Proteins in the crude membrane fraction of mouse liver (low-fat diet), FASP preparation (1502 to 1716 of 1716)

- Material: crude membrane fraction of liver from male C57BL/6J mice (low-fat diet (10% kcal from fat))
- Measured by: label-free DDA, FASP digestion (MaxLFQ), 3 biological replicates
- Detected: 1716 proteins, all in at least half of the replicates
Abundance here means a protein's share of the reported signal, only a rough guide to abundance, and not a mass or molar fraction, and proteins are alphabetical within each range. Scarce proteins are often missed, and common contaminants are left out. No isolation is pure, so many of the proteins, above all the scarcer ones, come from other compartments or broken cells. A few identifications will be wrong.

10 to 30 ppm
- Abcb10 [Q9JI39]
- Abcb8 [Q9CXJ4]
- Abcc3 [B2RX12]
- Abraxas2 [Q3TCJ1]
- Acsf3 [Q3URE1]
- Actr1a [P61164]
- Adck5 [Q80V03]
- Akap1 [O08715]
- Amy2a5 [P00688]
- Ank1 [Q02357]
- Ankfy1 [Q810B6]
- Aprt [P08030]
- Araf [P04627]
- Arfgap2 [Q99K28]
- Armc1 [Q9D7A8]
- Arpc3 [Q9JM76]
- Arpc5l [Q9D898]
- Aspscr1 [Q8VBT9]
- Bag6 [Q9Z1R2]
- Bak1 [O08734]
- Bdh2 [Q8JZV9]
- Cadm1 [Q8R5M8]
- Capn2 [O08529]
- Cast [P51125]
- Cbr3 [Q8K354]
- Ccdc124 [Q9D8X2]
- Cgn [P59242]
- Chmp1a [Q921W0]
- Clip1 [Q922J3]
- Cnpy3 [Q9DAU1]
- Coa7 [Q921H9]
- Cobll1 [Q3UMF0]
- Col1a1 [P11087]
- Col6a2 [Q02788]
- Creg1 [O88668]
- Creld1 [Q91XD7]
- Crk [Q64010]
- Cse1l [Q9ERK4]
- Cttn [Q60598]
- Cul4a [Q3TCH7]
- Dcaf11 [Q91VU6]
- Dcaf8 [Q8N7N5]
- Ddah2 [Q99LD8]
- Ddx39a [Q8VDW0]
- Ddx3y [Q62095]
- Dhx29 [Q6PGC1]
- Dnajb12 [Q9QYI4]
- Dnajc19 [Q9CQV7]
- Dnajc25 [A2ALW5]
- Dnm2 [P39054]
- Dsp [E9Q557]
- Eif2a [Q8BJW6]
- Eloc [P83940]
- Epb41l2 [O70318]
- Esyt2 [Q3TZZ7]
- Faf1 [P54731]
- Fermt2 [Q8CIB5]
- Ftl1 [P29391]
- Fubp1 [Q91WJ8]
- Gaa [P70699]
- Gbf1 [Q6DFZ1]
- Gda [Q9R111]
- Gimap4 [Q99JY3]
- Gmppa [Q922H4]
- Gopc [Q8BH60]
- Guk1 [Q64520]
- Hip1r [Q9JKY5]
- Hmgb1 [P63158]
- Hnrnpdl [Q9Z130]
- Huwe1 [Q7TMY8]
- Hypk [Q9CR41]
- Igbp1 [Q61249]
- Ilk [O55222]
- Lhpp [Q9D7I5]
- Lonp2 [Q9DBN5]
- Lpin2 [Q99PI5]
- Lrrc47 [Q505F5]
- Lsr [Q99KG5]
- Marcksl1 [P28667]
- Mbl1 [P39039]
- Mbnl1 [Q9JKP5]
- Mboat7 [Q8CHK3]
- Mmab [Q9D273]
- Mocos [Q14CH1]
- Mri1 [Q9CQT1]
- Mrps15 [Q9DC71]
- Mrps22 [Q9CXW2]
- Mt1 [P02802]
- Myo18a [Q9JMH9]
- Myo1d [Q5SYD0]
- Nae1 [Q8VBW6]
- Nags [Q8R4H7]
- Napa [Q9DB05]
- Nckap1 [P28660]
- Ncoa5 [Q91W39]
- Nfia [Q02780]
- Nfic [P70255]
- Nmi [O35309]
- Nolc1 [E9Q5C9]
- Npc1 [O35604]
- Nsun2 [Q1HFZ0]
- Nudt19 [P11930]
- Os9 [Q8K2C7]
- Osbp [Q3B7Z2]
- Oxsr1 [Q6P9R2]
- Pak2 [Q8CIN4]
- Pals2 [Q9JLB0]
- Pdcd5 [P56812]
- Pfdn5 [Q9WU28]
- Plin4 [O88492]
- Plxnb2 [B2RXS4]
- Prdx4 [O08807]
- Ptges2 [Q8BWM0]
- Purb [O35295]
- Pxmp4 [Q9JJW0]
- Pym1 [Q8CHP5]
- Rab32 [Q9CZE3]
- Rab35 [Q6PHN9]
- Ranbp3 [Q9CT10]
- Rbbp9 [O88851]
- Rbm39 [Q8VH51]
- Retreg3 [Q9CQV4]
- Rnf114 [Q9ET26]
- Romo1 [P60603]
- Samm50 [Q8BGH2]
- Sap18 [O55128]
- Scrn3 [Q3TMH2]
- Sec11a [Q9R0P6]
- Sel1l [Q9Z2G6]
- Serpina3n [Q91WP6]
- Setd3 [Q91WC0]
- Sf3b3 [Q921M3]
- Sh3bgrl3 [Q91VW3]
- Slc2a2 [P14246]
- Smu1 [Q3UKJ7]
- Sphk2 [Q9JIA7]
- Spryd4 [Q91WK1]
- Srm [Q64674]
- Stt3b [Q3TDQ1]
- Stx7 [O70439]
- Tap1 [P21958]
- Tapbp [Q9R233]
- Tbcb [Q9D1E6]
- Tbcd [Q8BYA0]
- Tgoln1 [Q62313]
- Thrap3 [Q569Z6]
- Timm9 [Q9WV98]
- Tmem120a [Q8C1E7]
- Tmem135 [Q9CYV5]
- Tmem38b [Q9DAV9]
- Tns1 [E9Q0S6]
- Tsn [Q62348]
- Ttn [A2ASS6]
- Tubb1 [A2AQ07]
- Uap1 [Q91YN5]
- Uba2 [Q9Z1F9]
- Ubr4 [A2AN08]
- Vnn1 [Q9Z0K8]
- Vwa5a [Q99KC8]
- Wars1 [P32921]
- Yap1 [P46938]
- Yars1 [Q91WQ3]
- Yipf3 [Q3UDR8]
- Zc3hav1 [Q3UPF5]
- Zfand6 [Q9DCH6]
- Znrd2 [P56873]

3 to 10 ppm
- Abcb6 [Q9DC29]
- Acbd3 [Q8BMP6]
- Afdn [Q9QZQ1]
- Atxn2l [Q7TQH0]
- Bub3 [Q9WVA3]
- Cdc5l [Q6A068]
- Cert1 [Q9EQG9]
- Ckap5 [A2AGT5]
- Cmtm4 [Q8CJ61]
- Col1a2 [Q01149]
- Cpped1 [Q8BFS6]
- Cryl1 [Q99KP3]
- Cul2 [Q9D4H8]
- Dnajb2 [Q9QYI5]
- Eml2 [Q7TNG5]
- Erc1 [Q99MI1]
- F12 [Q80YC5]
- Fkbp5 [Q64378]
- Flot1 [O08917]
- Fmo4 [Q8VHG0]
- Glg1 [Q61543]
- Hars2 [Q99KK9]
- Htra2 [Q9JIY5]
- Ifi35 [Q9D8C4]
- Lnpk [Q7TQ95]
- Nid2 [O88322]
- Nlrx1 [Q3TL44]
- Opa3 [Q505D7]
- Optn [Q8K3K8]
- Ig gamma-3 chain C region (P03987)
- Pex3 [Q9QXY9]
- Prpf6 [Q91YR7]
- Psip1 [Q99JF8]
- Rbbp5 [Q8BX09]
- Ruvbl1 [P60122]
- Slc66a2 [Q80XM9]
- Slco2a1 [Q9EPT5]
- Stx5 [Q8K1E0]
- Tcea1 [P10711]
- Vps35l [Q8BWQ6]
- Washc2 [Q6PGL7]

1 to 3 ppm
- Acin1 [Q9JIX8]
- Fam3c [Q91VU0]
- Lrch4 [Q921G6]
- Pkp2 [Q9CQ73]
- Rsl1d1 [Q8BVY0]
- Smc1a [Q9CU62]

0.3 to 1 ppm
- Gm2a [Q60648]
- Myo9b [Q9QY06]